Title: Candida albicans F1F0 ATP synthase subunit g (ATP20)

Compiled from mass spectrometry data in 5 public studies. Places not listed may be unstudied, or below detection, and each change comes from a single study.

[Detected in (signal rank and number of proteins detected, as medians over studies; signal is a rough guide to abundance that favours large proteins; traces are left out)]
cultured cells | no. 720 of 3600 (3 studies, 380 to 840)
bone marrow-derived macrophages (Mus musculus with Candida albicans) | no. 1700 of 9300 (1 study)

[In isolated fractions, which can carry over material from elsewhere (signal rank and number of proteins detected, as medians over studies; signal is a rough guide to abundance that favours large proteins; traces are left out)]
cultured cells, mitochondria | no. 250 of 2000 (1 study)